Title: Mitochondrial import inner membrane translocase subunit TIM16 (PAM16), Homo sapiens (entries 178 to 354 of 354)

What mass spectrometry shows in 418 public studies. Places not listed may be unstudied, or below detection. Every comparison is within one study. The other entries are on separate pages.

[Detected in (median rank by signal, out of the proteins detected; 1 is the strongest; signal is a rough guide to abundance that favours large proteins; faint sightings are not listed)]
  acute myeloid leukemia cells	rank 2300 of 4300 (1 study)
  aortic endothelial cells	rank 3300 of 8600 (1 study)
  A549-ACE2 cells	rank 2900 of 6300 (1 study)
  SaOS-2 cells	rank 3000 of 7000 (1 study)
  MDA-MB-231 cells	rank 2500 of 4700 (15 studies, middle half 2000 to 3200)
  jejunal mucosa	rank 2900 of 6400 (1 study)
  OECM-1 cells	rank 3000 of 6700 (1 study)
  cardiac endothelial cells	rank 3300 of 8400 (1 study)
  Mast97 cells	rank 3400 of 8700 (1 study)
  brain endothelial cells	rank 3400 of 8500 (1 study)
  EA.hy926 cells	rank 3300 of 7900 (2 studies, 2400 to 4100)
  SW1990 cells	rank 3100 of 7000 (1 study)
  umbilical vein endothelial cells	rank 2800 of 5900 (3 studies, 1300 to 4500)
  CD8+ CAR-T cells	rank 3000 of 6400 (1 study)
  lung endothelial cells	rank 3400 of 8500 (1 study)
  MIA PaCa-2 cells	rank 2700 of 5200 (5 studies, 1500 to 2800)
  esophagus	rank 2600 of 4700 (2 studies, 2300 to 2900)
  HCT116 cells	rank 2900 of 6100 (14 studies, middle half 2300 to 3300)
  Flp-In T-REx 293 cells	rank 3500 of 8300 (1 study)
  LS180 cells	rank 4000 of 11000 (1 study)
  blood outgrowth endothelial cells	rank 3500 of 8300 (1 study)
  HepAD38 cells	rank 2500 of 4400 (1 study)
  breast	rank 3100 of 6600 (2 studies, 2800 to 3400)
  A549-ACE2 cells (Homo sapiens with Severe acute respiratory syndrome coronavirus 2)	rank 3000 of 6300 (1 study)
  kidney endothelial cells	rank 3500 of 8500 (1 study)
  urothelial tumor cells	rank 2400 of 3700 (1 study)
  A375 cells	rank 3200 of 6800 (5 studies, 2100 to 4100)
  right atrium	rank 2800 of 5200 (1 study)
  WM239A cells	rank 3300 of 7200 (1 study)
  induced hepatocytes	rank 3000 of 5900 (1 study)
  iPSC-derived cardiomyocyte differentiation culture	rank 2600 of 4400 (1 study)
  KCNR cells	rank 3700 of 8700 (1 study)
  MAST109 cells	rank 3700 of 8700 (1 study)
  liver endothelial cells	rank 3600 of 8400 (1 study)
  HPAF-II cells	rank 2800 of 4900 (1 study)
  NCI-H1650 cells	rank 2300 of 3300 (1 study)
  GAMG cells	rank 3300 of 6600 (1 study)
  LP-1 cells	rank 3600 of 8100 (1 study)
  urothelial tumoroids	rank 2500 of 3800 (1 study)
  lymphoma cell lines	rank 3900 of 9100 (1 study)
  soleus muscle	rank 2400 of 3600 (1 study)
  SW480 and SW620 cells	rank 2500 of 3700 (1 study)
  UM-UC-3 cells	rank 2900 of 5200 (1 study)
  dermal microvascular endothelial cells	rank 3300 of 6500 (1 study)
  articular chondrocytes	rank 3500 of 7200 (1 study)
  liver	rank 3000 of 5300 (5 studies, 1600 to 3500)
  skin	rank 3000 of 5300 (2 studies, 2700 to 3200)
  KURAMOCHI cells	rank 2900 of 5100 (1 study)
  iPSC-derived endothelial cells	rank 3400 of 6700 (1 study)
  MelJuSo cells	rank 3400 of 6700 (1 study)
  naive pluripotent stem cells	rank 2700 of 4300 (1 study)
  MKL-1 cells (Homo sapiens with Merkel cell polyomavirus)	rank 2600 of 3900 (1 study)
  THP-1 macrophages	rank 3100 of 5500 (3 studies, 2300 to 3100)
  OVCAR-8 cells	rank 3300 of 6300 (2 studies, 2600 to 4000)
  SNU-C5 cells	rank 3700 of 8000 (1 study)
  Capan-2 cells	rank 2900 of 4900 (1 study)
  coronary artery endothelial cells	rank 2900 of 4800 (1 study)
  mesangial cells	rank 3500 of 6800 (1 study)
  SNU-C5 cells (Homo sapiens with Escherichia coli)	rank 4000 of 9100 (1 study)
  A549 cells	rank 3600 of 7100 (12 studies, middle half 3200 to 3800)
  skull	rank 3100 of 5100 (1 study)
  iPSC-derived macrophages	rank 4100 of 9100 (1 study)
  DKFZ-BT66 cells	rank 3300 of 5700 (1 study)
  OPM-2 cells	rank 3900 of 8100 (1 study)
  OV81.2 cells	rank 3700 of 7200 (1 study)
  BT-549 cells	rank 3600 of 7000 (1 study)
  AGS cells	rank 3500 of 6500 (2 studies, 2800 to 4200)
  QBI-293 cells	rank 3700 of 7000 (1 study)
  pelvis	rank 3200 of 5400 (1 study)
  brain organoids (Homo sapiens with Oropouche virus)	rank 3200 of 5200 (1 study)
  vertebra	rank 3300 of 5700 (1 study)
  placenta barrier model	rank 3700 of 7000 (1 study)
  kidney tubules	rank 3100 of 5000 (1 study)
  keratinocytes	rank 2900 of 4300 (1 study)
  mesenchymal stem cells	rank 3700 of 6800 (1 study)
  A549 cells (Homo sapiens with Influenza A virus)	rank 4200 of 8800 (2 studies, 4100 to 4400)
  SUM159PT cells	rank 3300 of 5300 (1 study)
  high-grade glioma	rank 3100 of 4600 (1 study)
  kidney tubulointerstitium	rank 3800 of 6800 (1 study)
  tumor pericytes	rank 3500 of 5600 (1 study)
  HCCLM3 cells	rank 3600 of 5800 (1 study)
  substantia nigra	rank 3400 of 5200 (1 study)
  HFFF2 cells (Homo sapiens with Human betaherpesvirus 5)	rank 3900 of 6800 (1 study)
  pluripotent stem cells	rank 3600 of 5600 (1 study)
  iPSC-derived neural cells	rank 4300 of 8300 (1 study)
  EGI-1 cells	rank 3600 of 5800 (1 study)
  iPSC-derived retinal pigment epithelium	rank 4100 of 7600 (1 study)
  cultured breast cell line	rank 4000 of 6900 (1 study)
  CD4+CCR6+ T cells	rank 3400 of 5000 (1 study)
  Ewing sarcoma xenograft tumors (Homo sapiens with Mus musculus)	rank 3600 of 5600 (1 study)
  IGROV1 cells	rank 3500 of 5200 (1 study)
  DU145 cells	rank 3800 of 6200 (2 studies, 3500 to 4200)
  medulloblastoma tumor	rank 4400 of 8300 (1 study)
  pancreatic neuroendocrine neoplasm	rank 4100 of 7000 (1 study)
  ovarian clear cell carcinoma cells	rank 3800 of 6100 (1 study)
  mammary xenograft tumor (Homo sapiens with Mus musculus)	rank 4500 of 8100 (1 study)
  1BR3-hTERT cells	rank 4300 of 7400 (1 study)
  midbrain organoids	rank 4000 of 6300 (1 study)
  MDA-MB-468 cells	rank 5200 of 11000 (1 study)
  D283 Med cells	rank 4900 of 9600 (1 study)
  A549 cells (Homo sapiens with Human adenovirus C serotype 5)	rank 3800 of 5600 (1 study)
  medulloblastoma	rank 4500 of 7700 (2 studies, 4400 to 4500)
  TEX cells	rank 4200 of 6800 (1 study)
  glioblastoma cells	rank 4800 of 8700 (2 studies, 3300 to 6200)
  liver spheroids	rank 4100 of 5900 (1 study)
  HPAC cells	rank 4200 of 6100 (1 study)
  RCC4 cells	rank 4300 of 6300 (1 study)
  HFFF2 cells	rank 4500 of 6700 (1 study)
  hTERT RPE-1 cells	rank 5300 of 7800 (2 studies, 4900 to 5800)

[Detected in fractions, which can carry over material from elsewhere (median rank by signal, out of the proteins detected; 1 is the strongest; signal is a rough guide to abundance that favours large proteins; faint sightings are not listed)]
  HCT116 cells, mitochondria	rank 370 of 2700 (1 study)
  SK-N-BE(2)-C cells, plasma membrane	rank 510 of 4900 (1 study)
  HEK293T cells, mitochondria	rank 390 of 2800 (2 studies, 380 to 400)
  SK-N-AS cells, plasma membrane	rank 590 of 4400 (1 study)
  Kelly cells, plasma membrane	rank 590 of 3400 (1 study)
  K562 cells, mitochondria soluble fraction	rank 540 of 2200 (1 study)
  K562 cells, mitochondria insoluble fraction	rank 600 of 2700 (1 study)
  P493-6 cells, membranes	rank 620 of 2700 (1 study)
  HEK293 cells, mitochondria	rank 670 of 3000 (2 studies, 410 to 930)
  neuroblastoma xenograft, plasma membrane	rank 920 of 4300 (1 study)
  NB-EBC1 cells, plasma membrane	rank 1000 of 5000 (1 study)
  NCCIT cells, membranes	rank 840 of 3400 (1 study)
  glioblastoma cells, mitochondria-associated membranes	rank 1400 of 7500 (1 study)
  HEK293F cells, cytoplasm	rank 1400 of 5700 (1 study)
  IMR-5 cells, plasma membrane	rank 1200 of 4500 (1 study)
  SH-SY5Y cells, plasma membrane	rank 1300 of 4600 (1 study)
  engineered vascular tissue, soluble extract	rank 2100 of 8100 (1 study)

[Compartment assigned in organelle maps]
  mitochondrion	U2OS cells, Flp-In 293 cells, HEK293 cells, SGBS adipocytes, A549 cells

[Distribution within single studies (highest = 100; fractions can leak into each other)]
  SK-MEL-1 cells 100, SK-MEL-3 cells 83, SH-4 cells 82, RPMI-7951 cells 54, down to A375 cells 49
  TT cells 100, SU.86.86 cells 93, KYSE-270 cells 71, COR-L24 cells 49
  HepG2 cells 100, Hep3B cells 87, PH5CH hepatocytes 86, HuH-1 cells 84, down to PLC/PRF/5 cells 39
  AsPC-1 cells 100, Panc 10.05 cells 90, PANC-1 cells 65, MIA PaCa-2 cells 64, down to HPAC cells 25
  HepG2 cells 100, Hep3B cells 87, PH5CH cells 85, HuH-1 cells 85, down to PLC/PRF/5 cells 39
  NOMO-1 cells 100, K562 cells 57, MOLM-16 cells 35
  fractions of MDA-MB-231 cells: motile vesicles 100, blebbisomes 67, large extracellular vesicles 46, small extracellular vesicles 3

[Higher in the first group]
  HIV-1 and SARS-CoV-2 co-infection vs mock — primary human brain astrocytes cultured from healthy cortical tissue — 1.4-fold (n=3)
  triple-negative breast tumor vs matched adjacent non-tumor tissue — surgically resected breast tissue from patients with triple-negative breast cancer — 1.7-fold (n=9)
  colorectal cancer tumor vs adjacent normal tissue — colon tissue from colorectal cancer patients — 1.7-fold (n=45)
  cysteine-free medium vs complete medium (24 h) — human HEK293T cells — 1.5-fold (n=4)
  day 3 of neuronal differentiation vs undifferentiated iPSCs — human KOLF2.1J iPSCs differentiated into neurons in culture — 3.5-fold (n=5)
  day 7 of neuronal differentiation vs undifferentiated iPSCs — human KOLF2.1J iPSCs differentiated into neurons in culture — 7-fold (n=5)
  day 10 of neuronal differentiation vs undifferentiated iPSCs — human KOLF2.1J iPSCs differentiated into neurons in culture — 10-fold (n=5)
  day 14 of neuronal differentiation vs undifferentiated iPSCs — human KOLF2.1J iPSCs differentiated into neurons in culture — 11-fold (n=5); this study has 2 more such comparisons
  LNCaP prostate cancer cells vs benign RWPE-1 cells, both in MEM — human LNCaP prostate cancer cells vs human RWPE-1 benign prostate epithelial cells — 1.6-fold (n=3)
  doxycycline-induced expanded PABPN1 (Ala16) vs vehicle — cytosolic fraction of human MB135 myoblasts with inducible PABPN1 Ala16 — 1.7-fold (n=3)
  tamoxifen-resistant (TAMR) vs parental, both serum-starved and unstimulated — human MCF7 breast cancer cells — 1.5-fold (n=3)
  day 18 vs day 0 of neuronal induction, 2D culture — human ReNcell neural stem cells differentiated into neurons — 1.9-fold (n=2)
  rosiglitazone vs DMSO (8 days) — in vitro differentiated human SGBS adipocytes — 1.6-fold (n=3)
  10 µM TBBPA vs DMSO (8 days) — in vitro differentiated human SGBS adipocytes — 1.6-fold (n=4)
  10 µM TCBPA vs DMSO (8 days) — in vitro differentiated human SGBS adipocytes — 1.6-fold (n=4)
  differentiation for 10 days vs undifferentiated, wild type — human SH-SY5Y neuroblastoma cells — 1.9-fold (n=3)
  FB23-2 (8 µM, 24 h) vs DMSO — patient-derived SU-DIPGXIII diffuse midline glioma cells — 1.8-fold (n=3)
  TBXT-inhibiting DARPin D4 vs control DARPin E3_5, both with non-targeting sgRNA — human UM-Chor1 chordoma cells expressing Cas9 — 2-fold (n=3)
  TBXT-inhibiting DARPin D4 vs control DARPin E3_5, both with IGFBP3 knockout — human UM-Chor1 chordoma cells expressing Cas9 — 1.6-fold (n=3)
  etoposide-resistant WERI-ETOR vs parental WERI-RB1 — human WERI-RB1 retinoblastoma cells — 1.6-fold (n=5)

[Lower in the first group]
  SARS-CoV-2 infection (24 h) vs mock — human Calu-3 cells — 1.3-fold (n=3)
  day 17 of differentiation vs day 0 — human induced pluripotent stem cells differentiated into keratinocytes in culture — 2-fold (n=5)
  apical-out suspension culture vs Matrigel culture, both in differentiation medium for 6 days — human jejunal enteroids derived from adult stem cells — 2.5-fold (n=4)
  MYLIP knockdown vs non-targeting control — lysosomes isolated by Lyso-IP from human K562 CRISPRi cells (total lysosomal extract) — 1.6-fold (n=3)
  ATP6V1E1 knockdown vs non-targeting control — lysosomes isolated by Lyso-IP from human K562 CRISPRi cells (total lysosomal extract) — 1.3-fold (n=3)
  TR-57 (150 nM, 48 h) vs DMSO vehicle — human MDA-MB-231 triple-negative breast cancer cells — 3.1-fold (n=11)
  palbociclib alone (enlarged) vs palbociclib plus Torin1 for 6 days — human RPE1 cells arrested in G1 with palbociclib — 1.6-fold (n=3)

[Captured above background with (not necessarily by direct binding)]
  heparin pull-down vs biotin alone — pull-downs with NeutrAvidin beads from lysates of human bone marrow stromal cells — quantified only in heparin (n=5)
  SH-SZT2 pull-down (starved) vs SH-GFP pull-down — anti-Strep pull-downs from human HEK293 Flp-In T-REx cells inducibly expressing SH-tagged bait — quantified only in SZT2 starved (n=6)
  anti-CCT3 IP vs mock IgG IP, cytoplasmic fraction — pull-downs from the cytoplasmic fraction of DSP-crosslinked human HEK293-F cells — quantified only in cytoplasm CCT3 (n=4)
  FAM134B BiCAP pull-down vs control vector pull-down — anti-GFP BiCAP pull-downs from human HEK293T cells co-expressing V1 and V2 constructs — 3.4-fold (n=3)
  FAM134B BiCAP pull-down vs control vector pull-down, both with Torin 1 — anti-GFP BiCAP pull-downs from human HEK293T cells co-expressing V1 and V2 constructs — 2.9-fold (n=3)
  AFG3L2-His pull-down vs cells without His-tagged bait — anti-His pull-downs from human HEK293T Flp-In T-REx cells after DSP cross-linking and digitonin lysis — 15-fold (n=4)
  AFG3L2 E408Q-His pull-down vs cells without His-tagged bait — anti-His pull-downs from human HEK293T Flp-In T-REx cells after DSP cross-linking and digitonin lysis — 16-fold (n=4)
  NDP52 IP vs control IP, both irradiated — human Group 3 medulloblastoma cells — 2.2-fold (n=3)
  GFP-FAM134B pull-down vs GFP alone — anti-GFP pull-downs from human U2OS cells — quantified only in FAM134B DMSO (n=3)

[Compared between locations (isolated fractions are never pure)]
  nuclear fraction vs cytoplasmic fraction — Homo sapiens HEK293F cells — 2.9-fold lower (n=4)
  KURAMOCHI vs CAOV3 cells — Homo sapiens — 1.9-fold lower (n=6)
  MoVes vs small EVs — extracellular vesicles from human MDA-MB-231 breast cancer cells — 41-fold higher (n=3)
  hSYN1::dTomato+ neurons vs SOX2::EGFP+ progenitors at day 40 — Homo sapiens — 1.4-fold higher (n=3)
  hSYN1::dTomato+ neurons vs SOX2::EGFP+ progenitors at day 60 — Homo sapiens — 1.4-fold higher (n=3)
  hSYN1::dTomato+ neurons vs SOX2::EGFP+ progenitors at day 90 — Homo sapiens — 1.6-fold higher (n=3)
  PC3 vs 22RV1 cells, both vehicle controls in full medium — Homo sapiens — 2.1-fold lower (n=2)